Homo sapiens HIDE1 – Protein HIDE1

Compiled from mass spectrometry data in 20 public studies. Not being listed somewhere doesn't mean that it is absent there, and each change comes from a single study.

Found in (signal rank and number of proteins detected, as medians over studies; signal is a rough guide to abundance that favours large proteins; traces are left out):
* neutrophils  no. 1200 of 3100 (4 studies, 980 to 1900)
* blood neutrophils  no. 1600 of 4000 (7 studies, 670 to 2300)
* sperm  no. 2300 of 6800 (2 studies, 1800 to 2800)
* monocytes  no. 1900 of 3900 (1 study)
* monocyte-derived macrophages  no. 2200 of 5100 (2 studies, 1900 to 2600)
* peripheral blood mononuclear cells  no. 3900 of 6600 (1 study)
* mobilized peripheral blood CD34+ cells  no. 5600 of 8300 (1 study)

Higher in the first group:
* gefitinib (48 h) vs untreated, both with BCL6 siRNA, in human A431 epidermoid carcinoma cells: 1.5× (n=3)
* chronic heat stress 39 °C for 1 day vs 37 °C, Hsp90α knockout, in human HEK293T cells: 2.4× (n=3)
* chronic heat stress 39 °C for 4 days vs 37 °C, Hsp90α knockout, in human HEK293T cells: 3.6× (n=3)
* chronic heat stress 39 °C for 1 day vs 37 °C, Hsp90β knockout, in human HEK293T cells: 4× (n=3)
* chronic heat stress 39 °C for 4 days vs 37 °C, Hsp90β knockout, in human HEK293T cells: 4.4× (n=3)

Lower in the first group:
* M2 macrophages vs monocytes, in monocyte-derived myeloid cells from healthy human blood donors vs monocytes from healthy human blood donors: 2.9× (n=3)